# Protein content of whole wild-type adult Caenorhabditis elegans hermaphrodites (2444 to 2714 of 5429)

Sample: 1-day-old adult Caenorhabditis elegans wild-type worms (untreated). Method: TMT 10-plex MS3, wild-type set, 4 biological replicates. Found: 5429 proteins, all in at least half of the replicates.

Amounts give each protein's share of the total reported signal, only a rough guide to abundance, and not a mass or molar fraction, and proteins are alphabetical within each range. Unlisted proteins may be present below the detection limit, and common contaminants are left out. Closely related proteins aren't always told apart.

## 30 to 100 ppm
- aak-1 5'-AMP-activated protein kinase catalytic subunit alpha-1
- acox-1.6 Acyl-coenzyme A oxidase
- aly-2 Ref/ALY RNA export adaptor family
- asns-2 Asparagine synthetase
- atgp-2 Amino acid Transporter GlycoProtein subunit
- B0564.7 RAP domain-containing protein
- baf-1 Barrier-to-autointegration factor 1
- bbln-1 Bublin coiled-coil protein
- bet-1 Bromodomain-containing protein bet-1
- brap-2 BRCA1-associated protein homolog 2
- C01F1.1 Transcription initiation factor IIF subunit alpha
- C05C10.2 Uncharacterized protein
- C05C12.5 Phosphoprotein
- C06H2.2 Phosphatidylcholine transfer protein
- C14B1.3 F-box domain-containing protein
- C14B9.8 Probable phosphorylase b kinase regulatory subunit alpha
- C17G10.1 uS12 prolyl 3-hydroxylase
- C23G10.8 NADAR domain-containing protein
- C25H3.9 NADH dehydrogenase [ubiquinone] 1 beta subcomplex subunit 5, mitochondrial
- C26B9.3 Uncharacterized protein
- C29F7.1 CHK kinase-like domain-containing protein
- C32D5.8 protein-disulfide reductase
- C34C6.4 Glucose-methanol-choline oxidoreductase N-terminal domain-containing protein
- C35B1.5 Thioredoxin domain-containing protein
- C44B7.2 RRM domain-containing protein
- C45B2.1 Neuropeptide-Like Protein
- C47E8.4 Protein FAM50 homolog
- C49H3.3 UPF0642 protein YBL028C
- C55A6.12 THAP4-like heme-binding beta-barrel domain-containing protein
- cacn-1 Splicing factor Cactin
- catp-3 Cation transporting ATPase
- ccf-1 CCR4-NOT transcription complex subunit 7
- CD4.3 Small ribosomal subunit protein uS10 domain-containing protein
- CELE_D1054.8 DeHydrogenases, Short chain
- CELE_F09C8.1 Triacylglycerol lipase
- CELE_F15E6.6 Xanthine dehydrogenase
- CELE_F23B12.4 ShKT domain-containing protein
- CELE_F23F1.5 Snurportin-1
- CELE_F28C6.8 Phosphatidylglycerophosphatase and protein-tyrosine phosphatase 1
- CELE_F32H2.7 Coiled-coil domain-containing protein
- CELE_F33D4.6 AECM cysteine-cradle domain-containing protein
- CELE_F33E11.3 Protein phosphatase 1 regulatory subunit 21 N-terminal domain-containing protein
- CELE_F33H2.2 Protein FAM91A1
- CELE_F37C12.1 Splicing factor YJU2
- CELE_F40F8.5 Filaggrin-like
- CELE_F43G9.4 PWWP domain-containing protein
- CELE_F44E5.4 Heat shock protein 70
- CELE_F45F2.10 ANK_REP_REGION domain-containing protein
- CELE_F53H1.1 RNA helicase
- CELE_F54D11.4 Uncharacterized protein
- CELE_F55G11.8 CUB-like domain-containing protein
- CELE_F56A8.9 CAB39 protein
- CELE_F56B3.4 RNA polymerase II-associated protein 1 N-terminal domain-containing protein
- CELE_F56G4.6 Rod_C domain-containing protein
- CELE_F58B3.7 Splicing factor 45
- CELE_F58G11.3 HTH OST-type domain-containing protein
- CELE_F59E12.1 Bromo domain-containing protein
- CELE_H35B03.1 START domain-containing protein
- CELE_K06A5.2 DUF389 domain membrane protein
- CELE_M116.5 Calponin homology domain-containing protein
- CELE_R02F2.9 Large ribosomal subunit protein mL62
- CELE_R04B5.5 Sorbitol dehydrogenase
- CELE_R05H5.3 protein-disulfide reductase
- CELE_R07E4.3 Cytochrome b-c1 complex subunit 8
- CELE_R102.2 DUF4440 domain-containing protein
- CELE_R13H4.2 Uncharacterized protein
- CELE_R148.5 PID domain-containing protein
- CELE_T05F1.2 F-box associated domain-containing protein
- CELE_T05F1.8 Phosphate carrier protein, mitochondrial
- CELE_T05G5.5 Dephospho-CoA kinase 2
- CELE_T06E6.1 WD repeat-containing protein 74
- CELE_T08B6.4 Endo/exonuclease/phosphatase domain-containing protein
- CELE_T17H7.1 SXP/RAL-2 family protein Ani s 5-like cation-binding domain-containing protein
- CELE_T21F4.1 Arginase
- CELE_T26A5.2 ANK_REP_REGION domain-containing protein
- CELE_T27A10.6 Uncharacterized protein
- CELE_W02G9.3 THUMP domain-containing protein
- CELE_W06A7.2 Uncharacterized protein
- CELE_W09C5.7 SAC domain-containing protein
- CELE_Y104H12D.2 Piwi domain-containing protein
- CELE_Y105E8A.21 C2H2-type domain-containing protein
- CELE_Y116A8C.27 ATP synthase mitochondrial F1 complex assembly factor 2
- CELE_Y37A1B.5 Methanethiol oxidase
- CELE_Y44E3A.4 SH3 domain-containing protein
- CELE_Y45F10D.4 NIF system FeS cluster assembly NifU N-terminal domain-containing protein
- CELE_Y47G6A.14 RING-type domain-containing protein
- CELE_Y48B6A.13 Diphosphomevalonate decarboxylase
- CELE_Y48G10A.3 Protein NDRG3
- CELE_Y48G10A.4 INTegrator complex Subunit homolog
- CELE_Y51H1A.3 NADH dehydrogenase [ubiquinone] 1 beta subcomplex subunit 8, mitochondrial
- CELE_Y53F4B.21 HEPN_LA2681 domain-containing protein
- CELE_Y57A10A.13 3'-5' exonuclease domain-containing protein
- CELE_Y66D12A.8 STING ER exit protein
- CELE_Y69A2AR.19 Protein-tyrosine-phosphatase
- CELE_Y69A2AR.21 Coiled-coil domain-containing protein 12
- CELE_Y69A2AR.28 PEST proteolytic signal-containing nuclear protein
- CELE_Y71H2AM.5 Cytochrome oxidase c subunit VIb
- CELE_Y71H2AM.9 Proton-coupled zinc antiporter SLC30A9, mitochondrial
- CELE_Y77E11A.7 Dynein heavy chain 1, axonemal
- CELE_Y94H6A.3 PRP16
- CELE_ZC416.6 Peptidase M1 leukotriene A4 hydrolase/aminopeptidase C-terminal domain-containing protein
- CELE_ZC449.5 Proteoglycan 4
- CELE_ZK185.3 Glycine N-acyltransferase-like protein
- CELE_ZK354.2 Protein kinase domain-containing protein
- CELE_ZK688.11 Transmembrane protein
- CELE_ZK822.2 SXP/RAL-2 family protein Ani s 5-like cation-binding domain-containing protein
- CELE_ZK84.1 Flocculation protein FLO11
- chd-1 Chromodomain and Helicase Domain protein
- chd-7 Chromodomain and Helicase Domain protein
- cnep-1 CTD nuclear envelope phosphatase 1 homolog
- col-184 COLlagen
- coq-6 Ubiquinone biosynthesis monooxygenase COQ6, mitochondrial
- cpr-1 Gut-specific cysteine proteinase
- csn-5 COP9 signalosome complex subunit 5
- csn-6 COP-9 SigNalosome subunit
- ctg-1 Protein ctg-1
- cul-5 Cullin-5
- cyp-31a2 CYtochrome P450 family
- D2023.4 Thialysine N-epsilon-acetyltransferase
- dap-3 Mammalian cell Death Associated Protein related
- decr-1.3 Probable 2,4-dienoyl-CoA reductase 3 [(3E)-enoyl-CoA-producing]
- dhs-11 DeHydrogenases, Short chain
- dlc-1 Dynein light chain 1, cytoplasmic
- dnc-4 DyNactin Complex component
- dnj-14 DNaJ domain (Prokaryotic heat shock protein)
- dpm-1 Dolichol Phosphate Mannosyltransferase
- dpy-22 Mediator of RNA polymerase II transcription subunit 12
- eif-2d Eukaryotic Initiation Factor
- emb-30 Abnormal embryogenesis protein 30
- ensa-1 ENdoSulfine Alpha
- F21D5.5 Uncharacterized protein F21D5.5
- F25B5.6 Putative folylpolyglutamate synthase
- F44E2.8 Uncharacterized protein F44E2.8
- faah-2 Fatty Acid Amide Hydrolase homolog
- fat-4 Delta(5) fatty acid desaturase fat-4
- fbf-2 Fem-3 mRNA-binding factor 2
- fcp-1 RNA polymerase II subunit A C-terminal domain phosphatase
- fnta-1 FarNesylTransferase, Alpha subunit
- folt-2 Folate-like transporter 2
- fut-8 Alpha-(1,6)-fucosyltransferase
- gad-3 Probable aldehyde oxidase gad-3
- gcsh-2 Glycine cleavage system H protein
- gcy-28 Receptor-type guanylate cyclase gcy-28
- glrx-10 Glutaredoxin-1
- gpcp-2 Putative glycerophosphocholine phosphodiesterase GPCPD1 homolog 2
- gpx-1 Glutathione peroxidase 1
- grd-14 GRounDhog (Hedgehog-like family)
- grl-15 GRound-Like (Grd related)
- haf-3 HAlF transporter (PGP related)
- haf-6 HAlF transporter (PGP related)
- him-3 High Incidence of Males (Increased X chromosome loss)
- his-24 Histone 24
- hrpu-1 Heterogeneous nuclear RibonucleoProtein U
- htz-1 Histone H2A.V
- ima-3 Importin subunit alpha-3
- jmjc-1 Bifunctional lysine-specific demethylase and histidyl-hydroxylase NO66
- jmjd-1.2 JuMonJi (Transcription factor) Domain protein
- jph-1 JunctoPHilin
- klp-19 Kinesin-like protein klp-19
- kmo-1 Kynurenine 3-monooxygenase
- lbp-3 Fatty acid-binding protein homolog 3
- lbp-5 Fatty acid-binding protein homolog 5
- lgc-34 Ligand-Gated ion Channel
- lpd-8 LiPid Depleted
- lpr-5 LiPocalin-Related protein
- lron-8 ELRR (Extracellular Leucine-Rich Repeat) ONly
- lsm-6 LSM Sm-like protein
- luc-7L LUC7-related splicing factor homolog
- marb-1 Mitochondrial Associated RiBonuclease homolog
- marg-1 Pharyngeal MARGginal cell marker
- mat-3 Cell division cycle protein 23 homolog
- max-2 Serine/threonine-protein kinase max-2
- mbk-1 Dual specificity tyrosine-phosphorylation-regulated kinase mbk-1
- mdt-8 Mediator of RNA polymerase II transcription subunit 8
- mei-1 Meiotic spindle formation protein mei-1
- mex-6 Zinc finger protein mex-6
- miro-1 Mitochondrial Rho GTPase 1
- mlc-4 Myosin regulatory light chain
- mmaa-1 Methylmalonic aciduria type A homolog, mitochondrial
- mms-19 Yeast MMS related
- mpst-3 MercaptoPyruvate SulfurTransferase homolog
- mpz-1 Multiple PDZ domain protein
- mrpl-13 Mitochondrial Ribosomal Protein, Large
- mrpl-39 Mitochondrial Ribosomal Protein, Large
- mrpl-47 Mitochondrial Ribosomal Protein, Large
- mrps-18a Mitochondrial Ribosomal Protein, Small
- mtss-1 Single-stranded DNA-binding protein, mitochondrial
- myo-6 MYOsin heavy chain structural genes
- ncam-1 NCAM (Neural cell adhesion molecule) homolog
- ncbp-2 Nuclear cap-binding protein subunit 2
- ndx-3 Nudix hydrolase 3
- ndx-6 Putative nudix hydrolase 6
- nemp-1 Nuclear envelope integral membrane protein
- nlp-40 Neuropeptide-like peptides nlp-40
- npp-23 Nuclear Pore complex Protein
- nstp-10 GDP-fucose transporter
- nstp-5 Nucleotide Sugar TransPorter family
- nsun-4 5-cytosine rRNA methyltransferase nsun-4
- nsy-1 Mitogen-activated protein kinase kinase kinase nsy-1
- papl-1 Purple acid phosphatase
- pbrm-1 PolyBRoMo domain containing
- pcf-11 Polyadenylation and cleavage factor homolog 11
- pcp-1 Putative serine protease pcp-1
- pezo-1 Piezo-type mechanosensitive ion channel component 1
- pfd-3 Probable prefoldin subunit 3
- pig-1 Maternal embryonic leucine zipper kinase
- pinn-1 Peptidyl-prolyl cis-trans isomerase
- pkn-1 Protein Kinase N (PKN) homolog
- plc-4 Phosphoinositide phospholipase C
- pmp-2 Peroxisomal Membrane Protein related
- pqn-22 Prion-like-(Q/N-rich)-domain-bearing protein
- prx-11 PeRoXisome assembly factor
- R05G6.4 Nitric oxide synthase-interacting protein homolog
- rbg-2 Rab3 GTPase-activating protein regulatory subunit
- rbm-22 RNA Binding Motif protein homolog
- rhr-1 RH (Rhesus) antigen Related
- riok-2 Serine/threonine-protein kinase RIO2
- riok-3 Serine/threonine-protein kinase RIO3
- rme-2 Receptor Mediated Endocytosis
- rnp-4 RNA-binding protein rnp-4
- rpb-7 RNA Polymerase II (B) subunit
- rpl-29 60S ribosomal protein L29
- rps-10 Ribosomal Protein, Small subunit
- rps-27 Small ribosomal subunit protein eS27
- rsd-2 RSD-2 domain-containing protein
- rsr-1 SR protein related
- rsr-2 SRRM2 protein homolog rsr-2
- scav-4 SCAVenger receptor (CD36 family) related
- scm-1 Secretory carrier-associated membrane protein
- sec-31 Yeast SEC homolog
- sec-5 Exocyst complex component 2
- sek-1 Dual specificity mitogen-activated protein kinase kinase sek-1
- sem-5 Sex muscle abnormal protein 5
- sep-1 Separin homolog sep-1
- sna-1 Small Nuclear RNA (snRNA) Associated protein
- spat-2 Suppressor of PAr-Two defect
- spd-2 Spindle-defective protein 2
- spin-4 SPINster (Drosophila lysosomal permease) homolog
- spr-2 Suppressor of PResenilin defect
- srgp-1 Slit-Robo GAP homolog
- stau-1 STAUfen (DsRNA binding protein) homolog
- stip-1 Septin and tuftelin-interacting protein 1 homolog
- swp-1 Splicing factor (Suppressor of White aPricot) related
- T03F6.3 Glucosamine-6-phosphate deaminase
- T19C3.4 Uncharacterized protein T19C3.4
- T19H12.2 Acidic leucine-rich nuclear phosphoprotein 32-related protein 2
- T26G10.1 Putative ATP-dependent RNA helicase T26G10.1
- T27F6.6 Putative neutral sphingomyelinase
- tag-229 Hemimethylated DNA-binding domain-containing protein
- tba-4 Tubulin alpha chain
- tftc-1 Transcription Factor ThreeC subunit (GTF3C homolog)
- tom-1 TOMosyn synaptic protein
- tomm-40 Mitochondrial import receptor subunit TOM40 homolog
- tost-1 Protein tost-1
- trap-4 TRanslocon-Associated Protein
- ttc-36 Tetratricopeptide repeat protein 36
- ttll-5 Tubulin polyglutamylase ttll-5
- ttr-24 TransThyretin-Related family domain
- ttr-8 TransThyretin-Related family domain
- ubc-13 Ubiquitin-conjugating enzyme E2 13
- ubc-14 UBiquitin Conjugating enzyme
- ubc-25 Ubiquitin-conjugating enzyme E2 25
- ufd-1 Ubiquitin fusion degradation protein 1 homolog
- ugt-26 UDP-glucuronosyltransferase
- unc-34 UNC-34
- unc-84 Nuclear migration and anchoring protein unc-84
- vps-60 Related to yeast Vacuolar Protein Sorting factor
- wbp-11 WW domain-binding protein wbp-11
- wht-2 WHiTe (Drosophila) related ABC transporter
- ZC262.2 Uncharacterized protein ZC262.2
- zipt-11 Zrt (ZRT), Irt-(IRT-) like Protein Transporter